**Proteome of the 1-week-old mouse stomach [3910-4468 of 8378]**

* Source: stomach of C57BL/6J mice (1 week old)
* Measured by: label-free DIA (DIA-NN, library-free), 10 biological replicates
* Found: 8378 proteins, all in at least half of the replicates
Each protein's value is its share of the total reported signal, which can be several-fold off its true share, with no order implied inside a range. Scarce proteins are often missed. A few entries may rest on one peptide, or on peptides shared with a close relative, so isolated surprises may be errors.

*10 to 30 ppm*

* 4930447F04Rik
* Aaas
* Abcb10
* Abcb7
* Abhd10
* Abraxas2
* Acsm3
* Actr1b
* Adgre5
* Afap1
* Afap1l1
* Agt
* Akap1
* Akt1s1
* Akt2
* Ankrd12
* Anks1a
* Apob
* Arfgef2
* Arfip2
* Arhgap10
* Arhgap18
* Arhgef16
* Arid1b
* Arl2bp
* Armc8
* Arsb
* Arxes1/Arxes2
* Atad2b
* Ate1
* Atg5
* Atp1a4
* Atp2c1
* Atpaf2
* Atxn2
* Aup1
* AW551984
* Bad
* Bet1
* Birc6
* Bpifa2
* Brd3
* Brd9
* Brix1
* C1galt1
* C2cd6
* Camk1d
* Camsap3
* Capn8
* Ccdc12
* Ccdc22
* Ccny
* Cd209g
* Cd82
* Cdc123
* Cdc40
* Cdh24
* Cdk9
* Cdkn2aip
* Cdkn2aipnl
* Cep170
* Cers2
* Chchd6
* Chchd7
* Ciao1
* Ciapin1
* Clcc1
* Clcn4
* Clic3
* Clp1
* Cmc2
* Cnnm3
* Cnot2
* Cnot9
* Cnrip1
* Cntfr
* Coa6
* Cog1
* Col4a5
* Col5a2
* Col5a3
* Col7a1
* Commd10
* Coq4
* Coro2a
* Cox7a2l
* Cplx2
* Cpsf2
* Cpsf4
* Creld1
* Crnkl1
* Cryzl2
* Ctc1
* Ctcf
* Ctsf
* Ctss
* Cul4b
* Cutc
* Cwc27
* Cwh43
* Cyp2b19
* Daam1
* Dcx
* Dennd4c
* Diablo
* Diaph2
* Dip2c
* Dlk1
* Dnah17
* Dpp7
* Drc3
* Dtd1
* Dusp22
* Dut
* Dvl2
* Dvl3
* Elmo2
* Elovl4
* Eng
* Enpp1
* Ephb2
* Epm2aip1
* Epn2
* Erbb2
* Etv6
* Exoc5
* Exoc6b
* Exog
* Exosc10
* Exosc4
* F3
* Faah
* Fam177a1
* Fam241a
* Fam241b
* Fam50a
* Fam91a1
* Fbxo30
* Fcer1g
* Fdft1
* Fer
* Fermt1
* Fermt3
* Fgfbp1
* Fmo1
* Fntb
* Fut11
* Fv4
* Fyco1
* Gabarap
* Gadd45gip1
* Gal
* Gcc1
* Gcg
* Gdpd2
* Gemin5
* Gfm2
* Ggps1
* Git2
* Glis2
* Gng10
* Golga1
* Golga3
* Golga7
* Golph3l
* Gopc
* Gpa33
* Gpkow
* Gpm6b
* Gpt
* Grcc10
* Grwd1
* Gtdc1
* Gtf2a2
* Gtf2b
* Gvin1
* H2-Q7
* Habp2
* Hars2
* Hbs1l
* Hcls1
* Hdac6
* Hgsnat
* Hikeshi
* Hint3
* Hmox1
* Hook2
* Hsdl1
* Icam2
* Igfbp4
* Ighv1-81
* Ighv7-3
* Ikbkb
* Il36rn
* Inpp1
* Ints1
* Ints4
* Ints5
* Ints7
* Irf2bp1
* Irf6
* Isy1
* Itch
* Itga9
* Itih4
* Kcnma1
* Kct2
* Kctd5
* Kdelr1
* Kif22
* Klk13
* Klk9
* Kpna2
* Krt2
* Krt77
* Krt80
* L2hgdh
* Lage3
* Lama3
* Lamb3
* Larp4
* Larp4b
* Lig3
* Lmf1
* Lnpk
* Lnx1
* Lrch1
* Lrrc57
* Lsp1
* Ltf
* Ltn1
* Ly6h
* Lztfl1
* Mab21l4
* Mad1l1
* Maip1
* Mamdc4
* Man2b2
* Manba
* Map1a
* Map7
* Mapk13
* Marchf5
* Max
* Mbd2
* Mboat7
* Mcfd2
* Mcmbp
* Mfap1a/Mfap1b
* Mfn2
* Mgat2
* Mif4gd
* Mindy1
* Mipep
* Mlf2
* Mlycd
* Mob2
* Morf4l2
* Mre11
* Mrfap1
* Mrpl15
* Mrpl16
* Mrpl2
* Mrpl37
* Mrpl39
* Mrpl40
* Mrps18a
* Mrps18c
* Mrps30
* Mrps35
* Mrps6
* Mta3
* Mtmr6
* Mtr
* Mttp
* Mxra8
* Myd88
* Myh7b
* Myo5a
* Naaa
* Naalad2
* Nacc1
* Nadk2
* Naglu
* Nat2
* Nbas
* Ncapd2
* Ncdn
* Ndufaf1
* Ndufaf5
* Nhsl3
* Nkiras2
* Nlrx1
* Nmi
* Npc1
* Ntan1
* Nudcd3
* Nup88
* Ocln
* Osbpl2
* Osbpl8
* Otulin
* Oxnad1
* P3h4
* Pald1
* Pam
* Papln
* Papola
* Parp3
* Pawr
* Pbld2
* Pcdh1
* Pcid2
* Pclo
* Pcm1
* Pcmtd1
* Pdp1
* Pdzk1ip1
* Pelo
* Pex5
* Pfdn4
* Pfn3
* Pgghg
* Phactr4
* Pigu
* Pigx
* Pik3r1
* Pip4k2a
* Pip4p1
* Pklr
* Pkp2
* Pla2g4e
* Plcb4
* Plekha6
* Podn
* Podxl
* Pof1b
* Poglut1
* Polb
* Pold1
* Polr1c
* Polr2d
* Polr2g
* Polr2h
* Ppan
* Ppfia1
* Ppm1f
* Ppp2r1b
* Prkab1
* Prkag2
* Prkci
* Prkd2
* Procr
* Prp4k
* Prpsap2
* Psmb8
* Psme3ip1
* Psme4
* Ptdss2
* Ptprk
* Ptrhd1
* Rab13
* Rab33b
* Rab3gap1
* Rabep2
* Rabgef1
* Rabl6
* Rac2
* Ralgapb
* Rap2b
* Raph1
* Rars2
* Rasa1
* Rasa3
* Rasgrp2
* Rbbp5
* Rbm15
* Rbm26
* Rbm27
* Rbm5
* Rbm7
* Rbpms2
* Rcsd1
* Rdh13
* Reep3
* Reep6
* Renbp
* Reps1
* Ric8a
* Ripk1
* Rmdn3
* Rnaseh2c
* Rnasek
* Rnf185
* Rnf40
* Rps6ka4
* Rrp12
* Rrp9
* Rrs1
* Rtf1
* Rufy3
* Rxra
* S100a1
* Saal1
* Safb2
* Sap130
* Scamp1
* Scly
* Scrn1
* Scyl1
* Scyl2
* Sdcbp2
* Sel1l
* Selenof
* Selenon
* Septin4
* Serinc3
* Serpina1e
* Serpinb11
* Serpinb7
* Setd7
* Sgcb
* Sgsm3
* Sh2d4a
* Shoc2
* Siah1a/Siah1b
* Sidt2
* Sirpa
* Skic3
* Slc12a4
* Slc12a9
* Slc25a51
* Slc27a1
* Slc30a1
* Slc33a1
* Slc39a11
* Slc39a7
* Slc8a2
* Sltm
* Smim20
* Smndc1
* Smpd1
* Smpd4
* Smyd5
* Snap47
* Snrnp27
* Sntg2
* Snx17
* Sphk2
* Sptb
* St14
* Stam
* Stam2
* Stau1
* Steap3
* Stk25
* Stk26
* Stn1
* Ston1
* Stx17
* Stx1b
* Sumf2
* Surf1
* Sympk
* Syngap1
* Synpo
* Tab1
* Taf15
* Tamm41
* Tango2
* Tapbp
* Tbc1d1
* Tbc1d13
* Tbc1d17
* Tbcc
* Tbcel
* Tbrg4
* Ten1
* Tesc
* Tex10
* Tex264
* Thoc5
* Thsd4
* Tigar
* Timm10b
* Timm17b
* Timm21
* Tle5
* Tm9sf1
* Tmed1
* Tmem106b
* Tmem126a
* Tmem160
* Tmem263
* Tmem65
* Tmem87a
* Top2a
* Tp53bp1
* Tprg1l
* Tpx2
* Trabd
* Trappc11
* Trappc12
* Trappc2l
* Trex2
* Triap1
* Trim16
* Trim47
* Trpc4
* Tspan15
* Tspo
* Tsr1
* Tssc4
* Txnl4a
* Uaca
* Uap1
* Ubap2
* Ube2o
* Ube4a
* Ubtd2
* Uhrf1
* Urah
* Use1
* Usp24
* Usp8
* Utp20
* Vamp2
* Vat1l
* Vps18
* Vps26c
* Vps33a
* Vps33b
* Vps35l
* Vps52
* Washc1
* Washc4
* Wdr11
* Wdr12
* Wdr13
* Wdr33
* Wdr37
* Wdr45b
* Wfs1
* Xab2
* Xpo4
* Xpot
* Yars2
* Ylpm1
* Zbtb8os
* Zc3h18
* Zc3hav1
* Zc3hav1l
* Zfand6
* Zfr
* Zfyve21
* Zmiz1
* Znf512
* Znf638
* Zw10